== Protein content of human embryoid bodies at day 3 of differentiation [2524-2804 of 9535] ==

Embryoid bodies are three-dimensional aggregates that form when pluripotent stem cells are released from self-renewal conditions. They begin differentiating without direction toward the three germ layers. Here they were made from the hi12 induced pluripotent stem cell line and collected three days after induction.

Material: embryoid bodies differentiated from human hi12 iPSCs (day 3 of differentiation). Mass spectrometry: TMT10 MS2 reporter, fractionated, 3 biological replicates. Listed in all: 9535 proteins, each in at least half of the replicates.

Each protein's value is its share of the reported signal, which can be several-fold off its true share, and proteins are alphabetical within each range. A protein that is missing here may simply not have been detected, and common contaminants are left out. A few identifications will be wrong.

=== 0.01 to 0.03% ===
- AAMP
- AASDHPPT
- ACADSB
- ACSS3
- ADRM1
- AIF1L
- AP1M2
- AP2A2
- ARHGEF18
- ARMT1
- AS3MT
- ASAP3
- ASCC1
- ATAD2B
- ATP2B1
- AURKB
- BAG2
- BCAM
- BCKDHA
- BCOR
- BLTP3B
- BRCA2
- BROX
- BRWD1
- CAB39
- CACNA2D1
- CAMSAP3
- CASK
- CAT
- CCDC25
- CCNB1
- CCNB2
- CD63
- CDK9
- CDV3
- CENPH
- CHAF1B
- CHD6
- CHEK2
- CHML
- CHMP4B
- CHTF18
- CLCC1
- CLPP
- CLTA
- CNOT2
- CNOT9
- COPE
- CPOX
- CSNK2A2
- CYB5R1
- DDAH1
- DDB2
- DDX28
- DDX39A
- DDX47
- DHCR7
- DHODH
- DHX34
- DMAP1
- DNAJC9
- DPF2
- DPP9
- DRG2
- DSN1
- DTL
- DYNC2H1
- EARS2
- ECI1
- EDC3
- EDRF1
- EED
- EIF2B4
- EMC7
- EPB41L3
- EPHB4
- ERLIN1
- EXD2
- EXOSC3
- EZH2
- FADS1
- FAM118B
- FASTKD5
- FBLIM1
- FDXR
- FERMT1
- FGD6
- FHL2
- FTL
- FXR2
- GALNT1
- GET4
- GFM2
- GGA2
- GGA3
- GLB1
- GMPPA
- GOLIM4
- GPX1
- GSE1
- H2AC18/H2AC14/H2AC12/…
- H2BC21
- HEATR5A
- HERC5
- HIRA
- HOOK2
- HSPBP1
- IDH3B
- IGSF8
- ILKAP
- IMPA1
- INPP5B
- INTS11
- INTS7
- ISG20L2
- ISY1
- JPT2
- KAT7
- KDM2A
- KRT7
- LAMP1
- LARP7
- LEMD2
- LEO1
- LIN28B
- LIN7C
- LPCAT1
- LRSAM1
- LUC7L2
- MAP4K3
- MED14
- METTL2B
- MIA2
- MICAL3
- MID1
- MIX23
- MORF4L2
- MPHOSPH8
- MRM3
- MRPL17
- MRPL24
- MRPL9
- MT1X
- MTA3
- MYL6
- MYL6B
- MYO5C
- NAP1L4
- NCK1
- NDUFA12
- NELFCD
- NGDN
- NHLRC2
- NIP7
- NISCH
- NMRAL1
- NPC1
- NT5C2
- NUB1
- NUDT11
- NUDT12
- NUTF2
- OARD1
- OBI1
- OCRL
- OTUD4
- PARP14
- PASK
- PCCB
- PDCD4
- PDLIM5
- PHAX
- PHPT1
- PIR
- PITPNA
- PKN2
- POLR2E
- POLR3C
- PPIL2
- PPIP5K2
- PPP6C
- PPT1
- PRC1
- PRKACA
- PRKD2
- PRKRA
- PROM1
- PRPF38B
- PRPSAP2
- PTPA
- QDPR
- RAB11FIP1
- RAB3B
- RABGEF1
- RAF1
- RALBP1
- RAPH1
- RASA2
- RIPK1
- RNPS1
- RPL37
- RPRD1B
- RPUSD2
- RRAGC
- RTN4IP1
- SCARB2
- SCYL2
- SEC23A
- SENP6
- SEPTIN11
- SETD1A
- SHROOM2
- SIN3B
- SKP1
- SLC2A1
- SLC39A10
- SMARCB1
- SMG8
- SNRPB
- SOD2
- SPRYD4
- SQLE
- SRSF11
- STAM
- STK10
- TBL2
- TCF25
- TDP1
- TDRD3
- TECR
- TFB2M
- TFG
- TGS1
- THBS1
- TIMM13
- TK1
- TLK2
- TMF1
- TRAF2
- TRIM26
- TSG101
- TST
- TTF1
- TUBGCP3
- TXNDC17
- UBA3
- UBE2S
- UBFD1
- UBXN7
- UFD1
- UROD
- USP25
- USP32
- VAPB
- VPS11
- VPS16
- VPS33A
- VPS39
- VPS41
- VPS4B
- VPS8
- VTA1
- VWA5A
- WASL
- WDCP
- WDR11
- WDR26
- WDR5
- YARS2
- YKT6
- ZCCHC3
- ZHX2
- ZWILCH

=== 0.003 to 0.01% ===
- ATAD2
- IRGQ
- PCYT2
- PLOD2
- POFUT1
- RUSF1
- UBE2V2
- UBE3C